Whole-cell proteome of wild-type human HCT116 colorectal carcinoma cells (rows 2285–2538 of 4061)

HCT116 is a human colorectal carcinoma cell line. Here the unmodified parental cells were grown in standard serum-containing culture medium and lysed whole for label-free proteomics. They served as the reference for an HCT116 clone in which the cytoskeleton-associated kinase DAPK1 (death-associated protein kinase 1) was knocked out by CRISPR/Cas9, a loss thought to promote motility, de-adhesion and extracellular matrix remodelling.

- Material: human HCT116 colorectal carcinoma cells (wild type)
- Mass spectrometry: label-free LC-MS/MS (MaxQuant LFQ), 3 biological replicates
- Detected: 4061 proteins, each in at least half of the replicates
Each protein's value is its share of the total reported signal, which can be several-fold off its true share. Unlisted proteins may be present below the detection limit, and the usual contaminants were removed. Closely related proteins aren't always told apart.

| gene | protein name | amount (ppm) |
| --- | --- | --- |
| KLC3 | Kinesin light chain 3 | 44 |
| ACADSB | Short/branched chain specific acyl-CoA dehydrogenase, mitochondrial | 43 |
| RBM47 | RNA-binding protein 47 | 43 |
| HEATR6 | HEAT repeat-containing protein 6 | 43 |
| MLF2 | Myeloid leukemia factor 2 | 43 |
| ASPSCR1 | Tether containing UBX domain for GLUT4 | 43 |
| CUL1 | Cullin-1 | 43 |
| MRPS28 | Small ribosomal subunit protein bS1m | 43 |
| PTGR1 | Prostaglandin reductase 1 | 43 |
| STXBP1 | Syntaxin-binding protein 1 | 43 |
| YKT6 | Synaptobrevin homolog YKT6 | 43 |
| UFL1 | E3 UFM1-protein ligase 1 | 43 |
| NSA2 | Ribosome biogenesis protein NSA2 homolog | 43 |
| MISP | Mitotic interactor and substrate of PLK1 | 43 |
| NUP43 | Nucleoporin Nup43 | 43 |
| STAT1 | Signal transducer and activator of transcription 1-alpha/beta | 43 |
| PURA | Transcriptional activator protein Pur-alpha | 43 |
| VPS26A | Vacuolar protein sorting-associated protein 26A | 43 |
| YIF1B | Protein YIF1B | 43 |
| TJP2 | Tight junction protein 2 | 43 |
| NXF1 | Nuclear RNA export factor 1 | 43 |
| QSOX2 | Sulfhydryl oxidase 2 | 43 |
| MRPS12 | Small ribosomal subunit protein uS12m | 43 |
| PNKP | Bifunctional polynucleotide phosphatase/kinase | 42 |
| MAN2A1 | Alpha-mannosidase 2 | 42 |
| RDH11 | Retinol dehydrogenase 11 | 42 |
| UBE2G2 | Ubiquitin-conjugating enzyme E2 G2 | 42 |
| EPN1 | Epsin-1 | 42 |
| GNS | N-acetylglucosamine-6-sulfatase | 42 |
| FASTKD2 | FAST kinase domain-containing protein 2, mitochondrial | 42 |
| FXR2 | RNA-binding protein FXR2 | 42 |
| NEMF | Ribosome quality control complex subunit NEMF | 42 |
| TBCD | Tubulin-specific chaperone D | 42 |
| ATP6V1E1 | V-type proton ATPase subunit E 1 | 42 |
| SLC25A11 | Mitochondrial 2-oxoglutarate/malate carrier protein | 42 |
| PSMD6 | 26S proteasome non-ATPase regulatory subunit 6 | 42 |
| EPS15L1 | Epidermal growth factor receptor substrate 15-like 1 | 42 |
| PARS2 | Probable proline--tRNA ligase, mitochondrial | 42 |
| RSL24D1 | Probable ribosome biogenesis protein RLP24 | 42 |
| SNAP23 | Synaptosomal-associated protein 23 | 42 |
| CTTNBP2NL | CTTNBP2 N-terminal-like protein | 42 |
| PDIA5 | Protein disulfide-isomerase A5 | 42 |
| CCNT1 | Cyclin-T1 | 42 |
| COX20 | Cytochrome c oxidase assembly protein COX20, mitochondrial | 42 |
| OXSR1 | Serine/threonine-protein kinase OSR1 | 42 |
| MCCC2 | Methylcrotonoyl-CoA carboxylase beta chain, mitochondrial | 41 |
| GNA13 | Guanine nucleotide-binding protein subunit alpha-13 | 41 |
| NUBP1 | Cytosolic Fe-S cluster assembly factor NUBP1 | 41 |
| GMFB | Glia maturation factor beta | 41 |
| DDX50 | ATP-dependent RNA helicase DDX50 | 41 |
| PALD1 | Paladin | 41 |
| L2HGDH | L-2-hydroxyglutarate dehydrogenase, mitochondrial | 41 |
| DDX19B | ATP-dependent RNA helicase DDX19B | 41 |
| RACGAP1 | Rac GTPase-activating protein 1 | 41 |
| COPS6 | COP9 signalosome complex subunit 6 | 41 |
| ZC3H14 | Zinc finger CCCH domain-containing protein 14 | 41 |
| ERLIN2 | Erlin-2 | 41 |
| PUS1 | Pseudouridylate synthase 1 homolog | 41 |
| MRPL55 | Large ribosomal subunit protein mL55 | 41 |
| GSTZ1 | Maleylacetoacetate isomerase | 41 |
| LARP4 | La-related protein 4 | 41 |
| DARS2 | Aspartate--tRNA ligase, mitochondrial | 41 |
| MORF4L1 | Mortality factor 4-like protein 1 | 41 |
| TRAM1 | Translocating chain-associated membrane protein 1 | 41 |
| SYAP1 | Synapse-associated protein 1 | 41 |
| CREG1 | Protein CREG1 | 41 |
| OGFR | Opioid growth factor receptor | 41 |
| AHNAK2 | Protein AHNAK2 | 41 |
| WAPL | Wings apart-like protein homolog | 41 |
| SH3GLB2 | Endophilin-B2 | 41 |
| ARHGEF16 | Rho guanine nucleotide exchange factor 16 | 41 |
| PPP6C | Serine/threonine-protein phosphatase 6 catalytic subunit | 41 |
| CFL2 | Cofilin-2 | 41 |
| TOM1 | Target of Myb1 membrane trafficking protein | 40 |
| JMJD6 | Bifunctional arginine demethylase and lysyl-hydroxylase JMJD6 | 40 |
| MRPS10 | Small ribosomal subunit protein uS10m | 40 |
| HSPA12A | Heat shock 70 kDa protein 12A | 40 |
| DCAF13 | DDB1- and CUL4-associated factor 13 | 40 |
| MTCH1 | Mitochondrial carrier homolog 1 | 40 |
| NDC1 | Nucleoporin NDC1 | 40 |
| ERI1 | 3'-5' exoribonuclease 1 | 40 |
| GOLT1B | Vesicle transport protein GOT1B | 40 |
| ATPAF2 | ATP synthase mitochondrial F1 complex assembly factor 2 | 40 |
| SLC25A32 | Solute carrier family 25 member 32 | 40 |
| ILK | Scaffold protein ILK | 40 |
| APOBEC3C | DNA dC->dU-editing enzyme APOBEC-3C | 40 |
| STRN3 | Striatin-3 | 40 |
| BTAF1 | TATA-binding protein-associated factor 172 | 40 |
| UBXN4 | UBX domain-containing protein 4 | 40 |
| CHAF1A | Chromatin assembly factor 1 subunit A | 40 |
| ABT1 | Activator of basal transcription 1 | 40 |
| ARID1A | AT-rich interactive domain-containing protein 1A | 40 |
| CD276 | CD276 antigen | 40 |
| ETF1 | Eukaryotic peptide chain release factor subunit 1 | 40 |
| ATP6AP1 | V-type proton ATPase subunit S1 | 40 |
| TAMM41 | Phosphatidate cytidylyltransferase, mitochondrial | 40 |
| CAST | Calpastatin | 40 |
| EYA3 | Protein phosphatase EYA3 | 40 |
| GTF3C3 | General transcription factor 3C polypeptide 3 | 40 |
| CAVIN1 | Caveolae-associated protein 1 | 40 |
| RRM2B | Ribonucleoside-diphosphate reductase subunit M2 B | 40 |
| FAM169A | Soluble lamin-associated protein of 75 kDa | 40 |
| CRTAP | Cartilage-associated protein | 40 |
| TOP2A | DNA topoisomerase 2-alpha | 40 |
| TSG101 | Tumor susceptibility gene 101 protein | 40 |
| DNAJC7 | DnaJ homolog subfamily C member 7 | 40 |
| MACROD1 | ADP-ribose glycohydrolase MACROD1 | 40 |
| CMAS | N-acylneuraminate cytidylyltransferase | 39 |
| PPFIBP1 | Liprin-beta-1 | 39 |
| DNAJC17 | DnaJ homolog subfamily C member 17 | 39 |
| ATP6V1F | V-type proton ATPase subunit F | 39 |
| C19orf25 | UPF0449 protein C19orf25 | 39 |
| MSH2 | DNA mismatch repair protein Msh2 | 39 |
| SH3GLB1 | Endophilin-B1 | 39 |
| VPS37B | Vacuolar protein sorting-associated protein 37B | 39 |
| DERA | Deoxyribose-phosphate aldolase | 39 |
| TCAF1 | TRPM8 channel-associated factor 1 | 39 |
| MIA3 | Transport and Golgi organization protein 1 homolog | 39 |
| SEPTIN11 | Septin-11 | 39 |
| PAPOLA | Poly(A) polymerase alpha | 39 |
| NCAPH | Condensin complex subunit 2 | 39 |
| DPP9 | Dipeptidyl peptidase 9 | 39 |
| ARHGEF2 | Rho guanine nucleotide exchange factor 2 | 39 |
| PIH1D1 | PIH1 domain-containing protein 1 | 39 |
| NELFA | Negative elongation factor A | 39 |
| RMDN1 | Regulator of microtubule dynamics protein 1 | 39 |
| PFN2 | Profilin-2 | 39 |
| UBE2D3/UBE2D2/UBE2D4/… | Ubiquitin-conjugating enzyme E2 D3 | 39 |
| ITGAV | Integrin alpha-V | 39 |
| HSPA6 | Heat shock 70 kDa protein 6 | 39 |
| NDUFB8 | NADH dehydrogenase [ubiquinone] 1 beta subcomplex subunit 8, mitochondrial | 39 |
| CDK8 | Cyclin-dependent kinase 8 | 39 |
| EMC1 | ER membrane protein complex subunit 1 | 39 |
| UCHL3 | Ubiquitin carboxyl-terminal hydrolase isozyme L3 | 39 |
| PACSIN2 | Protein kinase C and casein kinase substrate in neurons protein 2 | 39 |
| MAVS | Mitochondrial antiviral-signaling protein | 39 |
| GAK | Cyclin-G-associated kinase | 39 |
| FAM162A | Protein FAM162A | 39 |
| RPTOR | Regulatory-associated protein of mTOR | 39 |
| HACD3 | Very-long-chain (3R)-3-hydroxyacyl-CoA dehydratase 3 | 39 |
| MRPL58 | Large ribosomal subunit protein mL62 | 39 |
| KLC1 | Kinesin light chain 1 | 39 |
| LIG3 | DNA ligase 3 | 39 |
| INTS6 | Integrator complex subunit 6 | 39 |
| LANCL2 | LanC-like protein 2 | 39 |
| NAA10 | N-alpha-acetyltransferase 10 | 38 |
| CRLF3 | Cytokine receptor-like factor 3 | 38 |
| ERMP1 | Endoplasmic reticulum metallopeptidase 1 | 38 |
| MTPAP | Poly(A) RNA polymerase, mitochondrial | 38 |
| CWC22 | Pre-mRNA-splicing factor CWC22 homolog | 38 |
| SH3KBP1 | SH3 domain-containing kinase-binding protein 1 | 38 |
| INTS5 | Integrator complex subunit 5 | 38 |
| DPF2 | Zinc finger protein ubi-d4 | 38 |
| UNK | RING finger protein unkempt homolog | 38 |
| VPS29 | Vacuolar protein sorting-associated protein 29 | 38 |
| PHPT1 | 14 kDa phosphohistidine phosphatase | 38 |
| HIP1R | Huntingtin-interacting protein 1-related protein | 38 |
| UGP2 | UTP--glucose-1-phosphate uridylyltransferase | 38 |
| MED8 | Mediator of RNA polymerase II transcription subunit 8 | 38 |
| SMARCAD1 | SWI/SNF-related matrix-associated actin-dependent regulator of chromatin subfamily A containing DEAD/H box 1 | 38 |
| USP8 | Ubiquitin carboxyl-terminal hydrolase 8 | 38 |
| FERMT2 | Fermitin family homolog 2 | 38 |
| TBCA | Tubulin-specific chaperone A | 38 |
| NIT2 | Omega-amidase NIT2 | 38 |
| ABCF3 | ATP-binding cassette sub-family F member 3 | 38 |
| BUD23 | 18S rRNA (guanine-N(7))-methyltransferase | 38 |
| PLAA | Phospholipase A-2-activating protein | 38 |
| TTI1 | TELO2-interacting protein 1 homolog | 38 |
| MIPEP | Mitochondrial intermediate peptidase | 38 |
| LRBA | Lipopolysaccharide-responsive and beige-like anchor protein | 38 |
| ATAD3B | ATPase family AAA domain-containing protein 3B | 38 |
| EDF1 | Endothelial differentiation-related factor 1 | 38 |
| HPS6 | BLOC-2 complex member HPS6 | 38 |
| HS1BP3 | HCLS1-binding protein 3 | 37 |
| PEX14 | Peroxisomal membrane protein PEX14 | 37 |
| PABIR2 | PABIR family member 2 | 37 |
| ARF4 | ADP-ribosylation factor 4 | 37 |
| WDR46 | WD repeat-containing protein 46 | 37 |
| LAD1 | Ladinin-1 | 37 |
| GNPNAT1 | Glucosamine 6-phosphate N-acetyltransferase | 37 |
| DDX51 | ATP-dependent RNA helicase DDX51 | 37 |
| PKP2 | Plakophilin-2 | 37 |
| PFDN4 | Prefoldin subunit 4 | 37 |
| TEX10 | Testis-expressed protein 10 | 37 |
| ZNF326 | DBIRD complex subunit ZNF326 | 37 |
| ATP5MK | ATP synthase F(0) complex subunit k, mitochondrial | 37 |
| RBM22 | Pre-mRNA-splicing factor RBM22 | 37 |
| NCOA5 | Nuclear receptor coactivator 5 | 37 |
| SHKBP1 | SH3KBP1-binding protein 1 | 37 |
| DYNC1I2 | Cytoplasmic dynein 1 intermediate chain 2 | 37 |
| COL12A1 | Collagen alpha-1(XII) chain | 37 |
| GSK3B | Glycogen synthase kinase-3 beta | 37 |
| NDUFA6 | NADH dehydrogenase [ubiquinone] 1 alpha subcomplex subunit 6 | 37 |
| EGFR | Epidermal growth factor receptor | 37 |
| CHAMP1 | Chromosome alignment-maintaining phosphoprotein 1 | 37 |
| COMMD9 | COMM domain-containing protein 9 | 37 |
| EMC7 | Endoplasmic reticulum membrane protein complex subunit 7 | 37 |
| TANK | TRAF family member-associated NF-kappa-B activator | 37 |
| HBS1L | HBS1-like protein | 37 |
| SOAT1 | Sterol O-acyltransferase 1 | 37 |
| KGD4 | Alpha-ketoglutarate dehydrogenase component 4 | 37 |
| CHCHD2/CHCHD2P9 | Coiled-coil-helix-coiled-coil-helix domain-containing protein 2 | 37 |
| XPO7 | Exportin-7 | 37 |
| STX10 | Syntaxin-10 | 37 |
| UBE2C | Ubiquitin-conjugating enzyme E2 C | 37 |
| HEBP1 | Heme-binding protein 1 | 37 |
| PPP4C | Serine/threonine-protein phosphatase 4 catalytic subunit | 37 |
| STX5 | Syntaxin-5 | 36 |
| RRM2 | Ribonucleoside-diphosphate reductase subunit M2 | 36 |
| PKN2 | Serine/threonine-protein kinase N2 | 36 |
| CDS2 | Phosphatidate cytidylyltransferase 2 | 36 |
| SRI | Sorcin | 36 |
| TRIP6 | Thyroid receptor-interacting protein 6 | 36 |
| INTS8 | Integrator complex subunit 8 | 36 |
| RPIA | Ribose-5-phosphate isomerase | 36 |
| POGLUT3 | Protein O-glucosyltransferase 3 | 36 |
| ARMCX3 | Armadillo repeat-containing X-linked protein 3 | 36 |
| ZNF280C | Zinc finger protein 280C | 36 |
| PHIP | PH-interacting protein | 36 |
| MAP2K1 | Dual specificity mitogen-activated protein kinase kinase 1 | 36 |
| MOV10 | Helicase MOV-10 | 36 |
| RRP7A | Ribosomal RNA-processing protein 7 homolog A | 36 |
| CLYBL | Citramalyl-CoA lyase, mitochondrial | 36 |
| QPCTL | Glutaminyl-peptide cyclotransferase-like protein | 36 |
| SDCBP | Syntenin-1 | 36 |
| NOA1 | Nitric oxide-associated protein 1 | 36 |
| KIF23 | Kinesin-like protein KIF23 | 36 |
| TFB1M | Dimethyladenosine transferase 1, mitochondrial | 36 |
| SMC6 | Structural maintenance of chromosomes protein 6 | 36 |
| AARS2 | Alanine--tRNA ligase, mitochondrial | 36 |
| SRBD1 | S1 RNA-binding domain-containing protein 1 | 36 |
| RTCA | RNA 3'-terminal phosphate cyclase | 36 |
| INTS11 | Integrator complex subunit 11 | 36 |
| FOXK1 | Forkhead box protein K1 | 36 |
| COPS7B | COP9 signalosome complex subunit 7b | 36 |
| ELMO3 | Engulfment and cell motility protein 3 | 36 |
| MYO1D | Unconventional myosin-Id | 36 |
| SURF1 | Surfeit locus protein 1 | 36 |
| UCK2 | Uridine-cytidine kinase 2 | 36 |
| INTS14 | Integrator complex subunit 14 | 36 |
| AFDN | Afadin | 36 |
| NGDN | Neuroguidin | 36 |
| NECTIN3 | Nectin-3 | 35 |
| TRNT1 | CCA tRNA nucleotidyltransferase 1, mitochondrial | 35 |
| PSMD9 | 26S proteasome non-ATPase regulatory subunit 9 | 35 |
| BLVRA | Biliverdin reductase A | 35 |
| AP1M2 | AP-1 complex subunit mu-2 | 35 |
| ACSL4 | Long-chain-fatty-acid--CoA ligase 4 | 35 |
| PC | Pyruvate carboxylase, mitochondrial | 35 |
| NDUFB4 | NADH dehydrogenase [ubiquinone] 1 beta subcomplex subunit 4 | 35 |
| DIMT1 | Dimethyladenosine transferase | 35 |
| SREK1 | Splicing regulatory glutamine/lysine-rich protein 1 | 35 |
| NOL11 | Nucleolar protein 11 | 35 |
| BRK1 | Protein BRICK1 | 35 |